# Small molecules in growth medium conditioned for 24 hours by primary human pulmonary artery smooth muscle cells

Primary human pulmonary artery smooth muscle cells at about 80% confluence were given fresh complete smooth muscle growth medium containing 5% fetal bovine serum. The medium was collected 24 hours later and cleared of debris. Its metabolites were then extracted with cold methanol and measured by HILIC LC-MS. The medium therefore mixes the original formulation with what the cells released, minus what they took up.

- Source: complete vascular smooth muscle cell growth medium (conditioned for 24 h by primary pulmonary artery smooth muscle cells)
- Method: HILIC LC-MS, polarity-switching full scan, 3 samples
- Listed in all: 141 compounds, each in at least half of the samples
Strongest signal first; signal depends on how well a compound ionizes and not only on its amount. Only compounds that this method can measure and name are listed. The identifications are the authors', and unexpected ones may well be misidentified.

| rank | metabolite |
| --- | --- |
| 1 | Leucine or Isoleucine |
| 2 | Glutamine |
| 3 | Pyroglutamic acid |
| 4 | Valine |
| 5 | Choline |
| 6 | Lysine |
| 7 | Lactic acid |
| 8 | Nicotinamide |
| 9 | Arginine |
| 10 | Pantothenic acid |
| 11 | Leucine |
| 12 | Histidine |
| 13 | Citric acid or Isocitric acid |
| 14 | Sorbitol |
| 15 | Isoleucine |
| 16 | Thiamine |
| 17 | Phenylalanine |
| 18 | Creatinine |
| 19 | Betaine |
| 20 | Proline |
| 21 | Hexose |
| 22 | Succinic acid |
| 23 | Glutamic acid |
| 24 | 2-Hydroxyglutaric acid |
| 25 | Inositol |
| 26 | Malic acid |
| 27 | Methionine |
| 28 | 1-Methylnicotinamide |
| 29 | Creatine |
| 30 | 3-Methyl-2-oxovaleric acid or 4-Methyl-2-oxovaleric acid |
| 31 | Xanthine |
| 32 | Uric acid |
| 33 | Serine |
| 34 | Alanine |
| 35 | Carnitine |
| 36 | Fumaric acid or Maleic acid |
| 37 | Tryptophan |
| 38 | Tyrosine |
| 39 | ADMA |
| 40 | Allantoin |
| 41 | Asparagine |
| 42 | Aspartic acid |
| 43 | 2-Oxoisovaleric acid |
| 44 | Ornithine |
| 45 | Threonine |
| 46 | Hippuric acid |
| 47 | CAR 2:0 |
| 48 | Uridine |
| 49 | Aconitic acid |
| 50 | Glycerophosphocholine |
| 51 | Uracil |
| 52 | Taurine |
| 53 | Propionic acid |
| 54 | Oxalic acid |
| 55 | CAR 4:0 |
| 56 | SDMA |
| 57 | CAR 3:0 |
| 58 | 2-Oxoglutaric acid |
| 59 | Glycine |
| 60 | Hydroxyproline |
| 61 | NMMA |
| 62 | 3-Methyladipic acid or Pimelic acid |
| 63 | Hypoxanthine |
| 64 | Thymine |
| 65 | Ribothymidine |
| 66 | Glucuronic acid |
| 67 | CAR 5:0 |
| 68 | Quinolinic acid |
| 69 | Malonic acid |
| 70 | N-Carbamoyl-beta-alanine |
| 71 | Erythronic acid |
| 72 | Adipic acid |
| 73 | Citrulline |
| 74 | Malondialdehyde |
| 75 | Carnosine |
| 76 | Kynurenic acid |
| 77 | Glyceric acid |
| 78 | beta-Alanine |
| 79 | Butyric acid |
| 80 | Phenylacetic acid |
| 81 | Dimethylglycine |
| 82 | Ascorbic acid |
| 83 | Glycodeoxycholic acid or Glycochenodeoxycholic acid |
| 84 | Salicyluric acid |
| 85 | Xanthosine |
| 86 | Methionine sulfoxide |
| 87 | Azelaic acid |
| 88 | 2-Aminoadipic acid |
| 89 | Catechol |
| 90 | 1-Methyladenosine |
| 91 | Suberic acid |
| 92 | Isovaleric acid |
| 93 | Lactose or Sucrose or Trehalose |
| 94 | Serotonin |
| 95 | 3,4-Dihydroxyphenylglycol |
| 96 | 4-Methylcatechol |
| 97 | Sebacic acid |
| 98 | CAR 6:0 |
| 99 | Phosphocholine |
| 100 | Homovanillic acid |
| 101 | Adenosine |
| 102 | LPC 16:0 |
| 103 | 4-Pyridoxic acid |
| 104 | N6-Acetyllysine |
| 105 | SM 34:1;O2 |
| 106 | Eicosapentaenoic acid |
| 107 | 3-Hydroxyanthranilic acid |
| 108 | Acetylcholine |
| 109 | CAR 5:0;DC |
| 110 | Indolelactic acid |
| 111 | CAR 5:1 |
| 112 | Cytosine |
| 113 | CAR 4:0;OH |
| 114 | Anserine |
| 115 | Urocanic acid |
| 116 | CAR 7:0 |
| 117 | 3-Dehydroxycarnitine |
| 118 | Cystathionine |
| 119 | SM with a 18:0 acyl chain |
| 120 | LPC 16:1 |
| 121 | Biotin |
| 122 | Inosine |
| 123 | CAR 18:1 |
| 124 | LPC 14:0 |
| 125 | LPC 18:0 |
| 126 | SM 34:2;O2 |
| 127 | Cyclohexylamine |
| 128 | 2'-Deoxycytidine |
| 129 | N-Acetylornithine |
| 130 | Cytidine |
| 131 | Guanine |
| 132 | Myristoleic acid |
| 133 | LPC 18:2 |
| 134 | LPC 20:4 |
| 135 | Cortisol |
| 136 | Pterin |
| 137 | Guanidinoacetic acid |
| 138 | Guanosine |
| 139 | Bilirubin |
| 140 | N-Acetylleucine |
| 141 | Nicotinic acid |

Most of the top of the list is still the medium's own amino acids and vitamins. Lactic acid and citric/isocitric acid now rank near the top, a sign of cellular glycolysis and export of TCA intermediates. The branched-chain alpha-keto acids are detected here: 3-methyl-2-oxovaleric or 4-methyl-2-oxovaleric acid, and 2-oxoisovaleric acid. These are products of branched-chain amino acid transamination.